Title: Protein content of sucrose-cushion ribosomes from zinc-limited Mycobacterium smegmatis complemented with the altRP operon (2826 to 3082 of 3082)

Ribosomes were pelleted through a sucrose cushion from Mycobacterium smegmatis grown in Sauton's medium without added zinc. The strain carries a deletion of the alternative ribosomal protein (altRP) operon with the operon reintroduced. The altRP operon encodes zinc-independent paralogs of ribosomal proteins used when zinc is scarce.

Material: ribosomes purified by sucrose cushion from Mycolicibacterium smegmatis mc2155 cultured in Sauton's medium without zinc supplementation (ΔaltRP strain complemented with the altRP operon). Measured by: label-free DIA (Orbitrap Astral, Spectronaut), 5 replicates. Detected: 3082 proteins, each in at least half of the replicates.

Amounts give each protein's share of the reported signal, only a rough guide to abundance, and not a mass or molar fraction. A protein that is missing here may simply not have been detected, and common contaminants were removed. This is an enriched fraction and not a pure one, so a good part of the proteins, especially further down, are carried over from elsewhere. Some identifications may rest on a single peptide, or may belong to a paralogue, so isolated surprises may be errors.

- Thioesterase domain-containing protein (MSMEG_6464) | 6.3 ppm, detected in 4 of 5
- Acyl-CoA dehydrogenase protein (MSMEG_1905) | 6.3 ppm, detected in 3 of 5
- Fic protein family protein (MSMEG_2140) | 6.3 ppm
- DUF3052 domain-containing protein (MSMEG_4321) | 6.2 ppm, detected in 3 of 5
- Hydrolase, putative (MSMEG_2902) | 6.2 ppm, detected in 3 of 5
- DNA-binding response regulator, PhoP family protein (MSMEG_2916) | 6.2 ppm, detected in 3 of 5
- Transcriptional regulatory protein (MSMEG_0691) | 6.2 ppm
- Mce-family protein mce1f (MSMEG_0139) | 6.2 ppm, detected in 3 of 5
- Hydroxyquinol 1,2-dioxygenase (MSMEG_4041) | 6.2 ppm, detected in 3 of 5
- Adenosine 5'-phosphosulfate reductase (cysH) | 6.2 ppm, detected in 3 of 5
- TetR-family protein transcriptional regulator (MSMEG_3520) | 6.2 ppm, detected in 4 of 5
- Membrane protein (MSMEG_6737) | 6.2 ppm, detected in 3 of 5
- Amino acid-binding ACT (MSMEG_2363) | 6.2 ppm, detected in 4 of 5
- Arylamine N-acetyltransferase (MSMEG_0306) | 6.2 ppm, detected in 4 of 5
- HAD-superfamily protein hydrolase, subfamily protein IIA (MSMEG_2451) | 6.2 ppm, detected in 4 of 5
- DNA polymerase III, epsilon subunit (MSMEG_4259) | 6.2 ppm, detected in 3 of 5
- Inner membrane protein (MSMEG_0174) | 6.1 ppm, detected in 3 of 5
- Aliphatic sulfonates transport ATP-binding protein SsuB (MSMEG_3853) | 6.1 ppm, detected in 3 of 5
- AI-2E family transporter (MSMEG_5237) | 6.1 ppm, detected in 3 of 5
- Carboxylic ester hydrolase (MSMEG_6303) | 6.1 ppm, detected in 3 of 5
- ABC transporter, substrate binding protein [nitrate/sulfonate], putative (MSMEG_2099) | 6.1 ppm, detected in 3 of 5
- Transcriptional regulator, XRE family protein (MSMEG_3525) | 6.1 ppm, detected in 3 of 5
- DEAD/DEAH box helicase (MSMEG_1254) | 6.1 ppm, detected in 4 of 5
- Homoserine O-acetyltransferase (metXA) | 6 ppm, detected in 4 of 5
- ABC transporter periplasmic-binding protein YtfQ (MSMEG_1712) | 6 ppm, detected in 4 of 5
- SnoaL-like domain-containing protein (MSMEG_0636) | 6 ppm, detected in 3 of 5
- Transcription regulator (MSMEG_6864) | 6 ppm
- S-methyl-5'-thioadenosine phosphorylase (mtnP) | 6 ppm, detected in 3 of 5
- Quinone oxidoreductase (MSMEG_6362) | 5.9 ppm, detected in 3 of 5
- Mosc domain protein (MSMEG_0146) | 5.9 ppm, detected in 3 of 5
- FHA domain-containing protein (MSMEG_3531) | 5.8 ppm, detected in 3 of 5
- MmpL5 protein (MSMEG_4383) | 5.8 ppm
- Two-component system sensor kinase (MSMEG_0854) | 5.8 ppm, detected in 4 of 5
- Lactate 2-monooxygenase (MSMEG_2512) | 5.8 ppm, detected in 3 of 5
- GAF family protein (MSMEG_3941) | 5.8 ppm, detected in 4 of 5
- Nitrate transport ATP-binding protein NrtD (MSMEG_2102) | 5.8 ppm, detected in 3 of 5
- Lipase (MSMEG_4148) | 5.8 ppm, detected in 3 of 5
- Oxidoreductase YisS (MSMEG_4650) | 5.8 ppm, detected in 3 of 5
- Tagatose-1,6-bisphosphate aldolase GatY (MSMEG_1375) | 5.7 ppm, detected in 3 of 5
- SnoaL-like domain-containing protein (MSMEG_3385) | 5.7 ppm, detected in 3 of 5
- Nucleoside-diphosphate-sugar epimerase (MSMEG_5799) | 5.7 ppm, detected in 3 of 5
- Uncharacterized protein (MSMEG_5877) | 5.7 ppm, detected in 3 of 5
- LysR-family protein transcriptional regulator (MSMEG_2797) | 5.6 ppm
- 4-carboxymuconolactone decarboxylase (MSMEG_6150) | 5.5 ppm, detected in 4 of 5
- Glyoxalase/bleomycin resistance protein/dioxygenase (MSMEG_4973) | 5.5 ppm, detected in 4 of 5
- beta-N-acetylhexosaminidase (MSMEG_0361) | 5.5 ppm, detected in 4 of 5
- Sulfatase-modifying factor 1 (MSMEG_1226) | 5.5 ppm
- Regulatory protein (MSMEG_4431) | 5.5 ppm, detected in 3 of 5
- DUF4333 domain-containing protein (MSMEG_3161) | 5.5 ppm, detected in 3 of 5
- Transcriptional regulator (MSMEG_1799) | 5.4 ppm, detected in 3 of 5
- Transcriptional regulator, LacI family protein (MSMEG_2011) | 5.4 ppm, detected in 4 of 5
- Fis family transcriptional regulator (MSMEG_0833) | 5.4 ppm, detected in 3 of 5
- Amidohydrolase 2 (MSMEG_0362) | 5.4 ppm, detected in 4 of 5
- Dibenzothiophene monooxygenase (MSMEG_3668) | 5.4 ppm, detected in 3 of 5
- Putative hydrolase MSMEG_3995/MSMEI_3903 (MSMEG_3995) | 5.4 ppm, detected in 3 of 5
- Molybdenum transport system permease (modB) | 5.4 ppm, detected in 3 of 5
- L-rhamnose isomerase (rhaI) | 5.3 ppm
- Aminotransferase, class V family protein (MSMEG_6591) | 5.3 ppm, detected in 4 of 5
- Transcriptional regulator, GntR family protein (MSMEG_2209) | 5.3 ppm, detected in 3 of 5
- Polysaccharide deacetylase family protein (MSMEG_5728) | 5.3 ppm
- Uncharacterized protein (MSMEG_6135) | 5.3 ppm, detected in 3 of 5
- Transcriptional regulator, MarR family protein (MSMEG_0296) | 5.3 ppm, detected in 4 of 5
- Urocanate hydratase (hutU) | 5.3 ppm, detected in 3 of 5
- PHP domain protein (MSMEG_6445) | 5.2 ppm, detected in 3 of 5
- Transposase (MSMEG_4550) | 5.2 ppm, detected in 4 of 5
- 3-hydroxy-3-methylglutaryl-CoA lyase (MSMEG_2072) | 5.2 ppm
- Cell division initiation protein (MSMEG_2416) | 5.2 ppm, detected in 4 of 5
- Uncharacterized protein (MSMEG_6793) | 5.2 ppm, detected in 4 of 5
- Transcriptional regulator, TetR family protein (MSMEG_3410) | 5.2 ppm, detected in 4 of 5
- Transferase (MSMEG_0184) | 5.1 ppm, detected in 3 of 5
- DUF58 domain-containing protein (MSMEG_6610) | 5.1 ppm, detected in 4 of 5
- Uncharacterized protein (MSMEG_0416) | 5.1 ppm
- Histidine ammonia-lyase (hutH) | 5.1 ppm, detected in 3 of 5
- MutT/nudix family protein (MSMEG_3745) | 5.1 ppm
- Glutamine ABC transporter periplasmic-binding protein (MSMEG_0176) | 5.1 ppm, detected in 3 of 5
- Transcriptional regulator, GntR family protein (MSMEG_1572) | 5.1 ppm, detected in 4 of 5
- Queuine tRNA-ribosyltransferase (tgt) | 5.1 ppm, detected in 3 of 5
- Aldo/keto reductase (MSMEG_2429) | 5 ppm, detected in 3 of 5
- Phosphoribosyl-ATP pyrophosphatase (hisE) | 5 ppm, detected in 3 of 5
- Xylose repressor, putative (MSMEG_3313) | 5 ppm, detected in 3 of 5
- Glyoxylate reductase (MSMEG_0604) | 5 ppm, detected in 3 of 5
- Pentapeptide repeat protein MfpA (mfpA) | 5 ppm, detected in 3 of 5
- ABC transporter, periplasmic substrate-binding protein, putative (MSMEG_6668) | 5 ppm, detected in 3 of 5
- Regulatory protein RecX (recX) | 5 ppm, detected in 3 of 5
- Glyoxalase/bleomycin resistance protein/dioxygenase (MSMEG_1021) | 5 ppm
- Ribokinase (rbsK) | 5 ppm, detected in 4 of 5
- LexA repressor (lexA) | 4.9 ppm, detected in 3 of 5
- Hydrolase, nudix family protein (MSMEG_4488) | 4.9 ppm, detected in 4 of 5
- TetR family protein receptor protein (MSMEG_0561) | 4.9 ppm, detected in 3 of 5
- 1-phosphofructokinase (MSMEG_0086) | 4.8 ppm
- Uracil phosphoribosyltransferase (MSMEG_3472) | 4.8 ppm, detected in 4 of 5
- 6,7-dimethyl-8-ribityllumazine synthase (ribH) | 4.8 ppm, detected in 4 of 5
- Caib/baif family protein (MSMEG_1903) | 4.8 ppm, detected in 3 of 5
- Fumarylacetoacetate (MSMEG_6588) | 4.8 ppm, detected in 3 of 5
- tRNA-specific 2-thiouridylase MnmA (mnmA) | 4.8 ppm, detected in 3 of 5
- Regulatory protein (MSMEG_6700) | 4.8 ppm, detected in 3 of 5
- Amidohydrolase (MSMEG_1703) | 4.8 ppm, detected in 3 of 5
- TetR-family protein transcriptional regulator (MSMEG_1025) | 4.8 ppm, detected in 3 of 5
- Riboflavin biosynthesis protein RibD (MSMEG_2787) | 4.7 ppm, detected in 3 of 5
- DNA-binding response regulator (MSMEG_4990) | 4.7 ppm, detected in 4 of 5
- Uncharacterized protein (MSMEG_3952) | 4.7 ppm
- Cytochrome P450 (MSMEG_0968) | 4.7 ppm, detected in 3 of 5
- Acyl-CoA dehydrogenase IpdE2 (ipdE2) | 4.7 ppm, detected in 3 of 5
- Integral membrane bound transporter domain-containing protein (MSMEG_5547) | 4.7 ppm, detected in 3 of 5
- Sensor kinase (MSMEG_2813) | 4.7 ppm
- Nitroreductase family protein (MSMEG_6627) | 4.7 ppm, detected in 3 of 5
- Probable enoyl-CoA hydratase (MSMEG_2047) | 4.6 ppm, detected in 3 of 5
- PucR family transcriptional regulator (MSMEG_1456) | 4.6 ppm, detected in 3 of 5
- Transcriptional regulator, GntR family protein (MSMEG_1227) | 4.6 ppm, detected in 3 of 5
- Two-component system response regulator (MSMEG_6128) | 4.6 ppm, detected in 4 of 5
- Siderophore utilization protein (MSMEG_2511) | 4.6 ppm
- DUF3151 domain-containing protein (MSMEG_0754) | 4.6 ppm, detected in 3 of 5
- ATP-dependent Clp protease adapter protein ClpS (clpS) | 4.6 ppm, detected in 3 of 5
- Transcriptional regulator, GntR family protein (MSMEG_6881) | 4.6 ppm, detected in 3 of 5
- Pyruvate dehydrogenase E1 component, alpha subunit (MSMEG_4712) | 4.5 ppm, detected in 3 of 5
- Amidase family protein (MSMEG_2497) | 4.5 ppm, detected in 4 of 5
- Isonitrile hydratase, putative (MSMEG_3366) | 4.5 ppm, detected in 4 of 5
- Transmembrane transport protein (MSMEG_2795) | 4.5 ppm
- 3-oxoacyl-[acyl-carrier-protein] reductase MabA (MSMEG_2918) | 4.5 ppm, detected in 4 of 5
- Cyclic pyranopterin monophosphate synthase (moaC) | 4.5 ppm
- N-carbamoyl-L-amino acid amidohydrolase (MSMEG_0819) | 4.5 ppm, detected in 3 of 5
- GAF domain protein, putative (MSMEG_6492) | 4.4 ppm
- Carboxymuconolactone decarboxylase family protein (MSMEG_4456) | 4.4 ppm, detected in 3 of 5
- Acyl-CoA dehydrogenase (MSMEG_5906) | 4.4 ppm
- Leucine-responsive regulatory protein (MSMEG_1763) | 4.4 ppm, detected in 4 of 5
- Deferrochelatase (MSMEG_5420) | 4.4 ppm, detected in 3 of 5
- Glutamine--fructose-6-phosphate aminotransferase [isomerizing] (MSMEG_5330) | 4.3 ppm
- Major facilitator superfamily protein MFS_1 (MSMEG_3373) | 4.3 ppm, detected in 3 of 5
- Conserved domain protein (MSMEG_3170) | 4.3 ppm, detected in 3 of 5
- Acyl-CoA dehydrogenase (MSMEG_1904) | 4.3 ppm, detected in 3 of 5
- DNA-binding response regulator, LuxR family protein (MSMEG_0856) | 4.3 ppm, detected in 3 of 5
- Glyoxalase family protein (MSMEG_5216) | 4.3 ppm
- Enoyl-CoA hydratase/isomerase (MSMEG_0259) | 4.3 ppm, detected in 4 of 5
- ABC-type transporter, substrate binding protein (MSMEG_4101) | 4.3 ppm, detected in 3 of 5
- Coproporphyrin III ferrochelatase (cpfC) | 4.3 ppm, detected in 3 of 5
- Uncharacterized protein (MSMEG_0669) | 4.2 ppm, detected in 4 of 5
- Transcriptional regulator family protein (MSMEG_6580) | 4.2 ppm, detected in 3 of 5
- Thioesterase-like superfamily protein (MSMEG_3261) | 4.2 ppm, detected in 4 of 5
- GntR-family protein transcriptional regulator (MSMEG_5375) | 4.2 ppm, detected in 4 of 5
- Adenylate and Guanylate cyclase catalytic domain protein (MSMEG_4279) | 4.2 ppm, detected in 3 of 5
- Anti-sigma factor antagonist (MSMEG_6541) | 4.2 ppm, detected in 4 of 5
- Putative short-chain type dehydrogenase/reductase MSMEG_6031/MSMEI_5872 (MSMEG_6031) | 4.2 ppm, detected in 3 of 5
- SGNH hydrolase-type esterase domain-containing protein (MSMEG_3489) | 4.2 ppm, detected in 3 of 5
- Tyrosine recombinase XerC (xerC) | 4.1 ppm, detected in 3 of 5
- Ferric siderophore reductase C-terminal domain-containing protein (MSMEG_1545) | 4.1 ppm, detected in 3 of 5
- 1D-myo-inositol 2-acetamido-2-deoxy-alpha-D-glucopyranoside deacetylase (mshB) | 4.1 ppm, detected in 4 of 5
- Acyl-CoA synthase (MSMEG_1982) | 4.1 ppm, detected in 3 of 5
- Zinc finger CGNR domain-containing protein (MSMEG_3613) | 4.1 ppm
- Transcriptional regulator, TetR family protein (MSMEG_0815) | 4.1 ppm, detected in 3 of 5
- CAIB/BAIF family protein (MSMEG_2073) | 4.1 ppm, detected in 3 of 5
- Histone-like protein Hns (MSMEG_6438) | 4.1 ppm, detected in 3 of 5
- Glyoxalase family protein (MSMEG_1417) | 4.1 ppm, detected in 3 of 5
- 3-alpha-(Or 20-beta)-hydroxysteroid dehydrogenase (MSMEG_3515) | 4.1 ppm, detected in 3 of 5
- Oxidoreductase, FAD/FMN-binding (MSMEG_3338) | 4 ppm, detected in 3 of 5
- L-carnitine dehydratase/bile acid-inducible protein F (MSMEG_1992) | 4 ppm, detected in 3 of 5
- Glycerol operon regulatory protein (MSMEG_2125) | 4 ppm, detected in 3 of 5
- Acyl-CoA thioesterase (MSMEG_0580) | 4 ppm, detected in 3 of 5
- DUF3060 domain-containing protein (MSMEG_5317) | 4 ppm, detected in 3 of 5
- Secretion protein EspD (MSMEG_0058) | 4 ppm, detected in 4 of 5
- Coenzyme B12-dependent glycerol dehydrogenase small subunit (MSMEG_1546) | 4 ppm, detected in 4 of 5
- CalU12 protein (MSMEG_4966) | 4 ppm, detected in 3 of 5
- Mycothiol-dependent maleylpyruvate isomerase metal-binding domain-containing protein (MSMEG_5349) | 4 ppm, detected in 3 of 5
- 3-oxoacyl-[acyl-carrier-protein] reductase (MSMEG_1689) | 3.9 ppm, detected in 3 of 5
- Methyltransferase small domain superfamily protein (MSMEG_4544) | 3.8 ppm, detected in 3 of 5
- 5,10-methylenetetrahydromethanopterin reductase (MSMEG_2456) | 3.8 ppm, detected in 3 of 5
- Oxidoreductase, short chain dehydrogenase/reductase family protein (MSMEG_6581) | 3.8 ppm, detected in 3 of 5
- Adenosylmethionine-8-amino-7-oxononanoate aminotransferase (bioA) | 3.8 ppm, detected in 3 of 5
- Putative 4-hydroxy-4-methyl-2-oxoglutarate aldolase (rraA) | 3.8 ppm
- Probable transcriptional regulatory protein (MSMEG_1420) | 3.8 ppm, detected in 3 of 5
- Virginiamycin B lyase (vgb) | 3.8 ppm, detected in 3 of 5
- NAD dependent epimerase/dehydratase family protein (MSMEG_5956) | 3.8 ppm
- enoyl-[acyl-carrier-protein] reductase (MSMEG_2155) | 3.7 ppm, detected in 3 of 5
- DNA-binding protein (MSMEG_5685) | 3.7 ppm, detected in 3 of 5
- Transcriptional regulator, LysR family protein (MSMEG_1985) | 3.7 ppm, detected in 3 of 5
- Luciferase-like domain-containing protein (MSMEG_3809) | 3.7 ppm, detected in 3 of 5
- Cation-transporting ATPase Pma1 (MSMEG_3926) | 3.7 ppm, detected in 3 of 5
- Xylulose kinase (MSMEG_1376) | 3.6 ppm, detected in 3 of 5
- Dihydrodipicolinate synthase family protein (MSMEG_4162) | 3.6 ppm, detected in 3 of 5
- Transcriptional regulator, CdaR, putative (MSMEG_4006) | 3.6 ppm, detected in 3 of 5
- Beta-lactamase (MSMEG_6805) | 3.6 ppm, detected in 3 of 5
- Pyridoxamine 5'-phosphate oxidase family protein (MSMEG_0048) | 3.6 ppm
- C5-O-methyltransferase (MSMEG_6663) | 3.6 ppm
- DNA-binding protein (MSMEG_1631) | 3.6 ppm, detected in 3 of 5
- Probable conserved transmembrane protein, putative (MSMEG_0172) | 3.6 ppm, detected in 3 of 5
- Ectoine hydroxylase (thpD) | 3.5 ppm, detected in 3 of 5
- Conserved membrane protein (MSMEG_4534) | 3.5 ppm, detected in 3 of 5
- Beta-lactamase (MSMEG_4337) | 3.5 ppm, detected in 3 of 5
- Molybdopterin converting factor, subunit 2 (moaE) | 3.5 ppm, detected in 4 of 5
- Hydrolase (MSMEG_0867) | 3.5 ppm, detected in 3 of 5
- Haemophore haem-binding domain-containing protein (MSMEG_0243) | 3.4 ppm, detected in 3 of 5
- ESX-1 secretion-associated protein (MSMEG_0077) | 3.4 ppm, detected in 4 of 5
- Universal stress protein family protein (MSMEG_5474) | 3.4 ppm, detected in 3 of 5
- Alpha-amylase family protein (MSMEG_4696) | 3.3 ppm, detected in 3 of 5
- Cutinase (MSMEG_1529) | 3.3 ppm, detected in 4 of 5
- 2-hydroxy-6-ketonona-2,4-dienedioic acid hydrolase (MSMEG_6037) | 3.3 ppm, detected in 3 of 5
- Transcriptional regulator, TetR family protein (MSMEG_5040) | 3.2 ppm, detected in 3 of 5
- Methylesterase (MSMEG_2343) | 3.2 ppm, detected in 3 of 5
- Putative S-adenosyl-L-methionine-dependent methyltransferase MSMEG_1481/MSMEI_1445 (MSMEG_1481) | 3.2 ppm, detected in 3 of 5
- ABC transporter, CydDC cysteine exporter (CydDC-E) family protein, permease/ATP-binding protein CydD (cydD) | 3.2 ppm, detected in 3 of 5
- Rv1174c (rv1174c) | 3.2 ppm, detected in 3 of 5
- ElaA protein (MSMEG_2614) | 3.2 ppm, detected in 3 of 5
- Transcriptional regulator (MSMEG_5282) | 3.2 ppm, detected in 3 of 5
- Secreted protein (MSMEG_3493) | 3.2 ppm
- Hydride transferase 1 (MSMEG_3609) | 3.1 ppm, detected in 3 of 5
- Helix-turn-helix motif (MSMEG_5136) | 3.1 ppm, detected in 3 of 5
- Salicylate esterase (MSMEG_1797) | 3.1 ppm, detected in 3 of 5
- Methyltransferase type 12 domain-containing protein (MSMEG_1744) | 3 ppm, detected in 3 of 5
- Probable IclR family protein regulator (MSMEG_3423) | 2.9 ppm, detected in 3 of 5
- Transcriptional regulator, putative (MSMEG_0540) | 2.9 ppm, detected in 3 of 5
- TrkA domain protein (MSMEG_3665) | 2.9 ppm, detected in 3 of 5
- Malto-oligosyltrehalose trehalohydrolase (treZ) | 2.9 ppm, detected in 4 of 5
- N-acetyltransferase Ats1 (MSMEG_1924) | 2.8 ppm, detected in 4 of 5
- Transcription elongation factor GreA (MSMEG_6292) | 2.8 ppm, detected in 4 of 5
- PE-PGRS family protein (MSMEG_3202) | 2.8 ppm, detected in 3 of 5
- L-aspartate oxidase (nadB) | 2.8 ppm, detected in 3 of 5
- Ethyl tert-butyl ether degradation EthD (MSMEG_2953) | 2.8 ppm, detected in 4 of 5
- HIT family protein hydrolase (MSMEG_2932) | 2.7 ppm, detected in 3 of 5
- Short chain dehydrogenase (MSMEG_6662) | 2.7 ppm, detected in 3 of 5
- DNA-binding protein (MSMEG_0081) | 2.7 ppm, detected in 3 of 5
- 3-hydroxyisobutyrate dehydrogenase (mmsB) | 2.7 ppm, detected in 3 of 5
- Transcriptional regulator, TetR family protein (MSMEG_5811) | 2.7 ppm, detected in 3 of 5
- Bacterial regulatory protein, MarR family protein (MSMEG_5724) | 2.6 ppm, detected in 3 of 5
- Serine O-acetyltransferase (cysE) | 2.6 ppm, detected in 3 of 5
- Glycerol dehydratase large subunit (MSMEG_6321) | 2.6 ppm, detected in 3 of 5
- Phospho-2-dehydro-3-deoxyheptonate aldolase (MSMEG_2799) | 2.6 ppm, detected in 3 of 5
- Cof-like hydrolase (MSMEG_6407) | 2.6 ppm, detected in 3 of 5
- Hydrolase, NUDIX family protein (MSMEG_0790) | 2.6 ppm, detected in 3 of 5
- Secreted protein (MSMEG_6482) | 2.6 ppm, detected in 3 of 5
- Deazaflavin-dependent nitroreductase family protein (MSMEG_3356) | 2.5 ppm, detected in 3 of 5
- dUTPase (MSMEG_2763) | 2.5 ppm, detected in 3 of 5
- MarR-family protein transcriptional regulator (MSMEG_0207) | 2.4 ppm, detected in 3 of 5
- Allophanate hydrolase subunit 2 (MSMEG_0435) | 2.4 ppm, detected in 3 of 5
- Alpha-helical coiled-coil protein (MSMEG_4518) | 2.3 ppm, detected in 3 of 5
- Oxidoreductase, FAD-linked (MSMEG_0451) | 2.3 ppm, detected in 3 of 5
- Carveol dehydrogenase (MSMEG_2687) | 2.3 ppm, detected in 3 of 5
- ErfK/YbiS/YcfS/YnhG family protein (MSMEG_1322) | 2.2 ppm, detected in 3 of 5
- DUF779 domain-containing protein (MSMEG_0901) | 2.2 ppm, detected in 3 of 5
- Short chain dehydrogenase (MSMEG_2212) | 2.2 ppm, detected in 3 of 5
- Antitoxin VapB (vapB) | 2.2 ppm, detected in 3 of 5
- 2-oxo-4-hydroxy-4-carboxy-5-ureidoimidazoline decarboxylase (MSMEG_1294) | 2.1 ppm, detected in 3 of 5
- 3-keto-5-aminohexanoate cleavage enzyme (MSMEG_5614) | 2.1 ppm, detected in 3 of 5
- TetR-family protein transcriptional regulator (MSMEG_6244) | 2.1 ppm, detected in 3 of 5
- DNA-binding protein (MSMEG_3292) | 1.9 ppm, detected in 3 of 5
- Transcriptional regulator, LysR family protein (MSMEG_6028) | 1.9 ppm, detected in 3 of 5
- 2-C-methyl-D-erythritol 2,4-cyclodiphosphate synthase (ispF) | 1.9 ppm, detected in 3 of 5
- Amidohydrolase family protein (MSMEG_0883) | 1.8 ppm, detected in 3 of 5
- Carboxylesterase/lipase (MSMEG_6852) | 1.8 ppm, detected in 3 of 5
- Ribulose-phosphate 3-epimerase (rpe) | 1.7 ppm, detected in 4 of 5
- Glyoxalase/bleomycin resistance protein/dioxygenase (MSMEG_4313) | 1.7 ppm, detected in 4 of 5
- Glycosyl transferase (MSMEG_6484) | 1.7 ppm, detected in 3 of 5
- Phosphodiesterase (MSMEG_3492) | 1.7 ppm, detected in 4 of 5
- DUF8129 domain-containing protein (MSMEG_5342) | 1.3 ppm, detected in 3 of 5
- DUF306 domain-containing protein (MSMEG_2661) | 1.3 ppm, detected in 3 of 5
- Ribose transport ATP-binding protein RbsA (MSMEG_3091) | 1.2 ppm, detected in 3 of 5
- Flavin-nucleotide-binding protein (MSMEG_4975) | 1.1 ppm, detected in 3 of 5
- Thiopurine S-methyltransferase (Tpmt) superfamily protein (MSMEG_3041) | 1 ppm, detected in 3 of 5
- Urease accessory protein uref (MSMEG_3624) | 0.86 ppm, detected in 3 of 5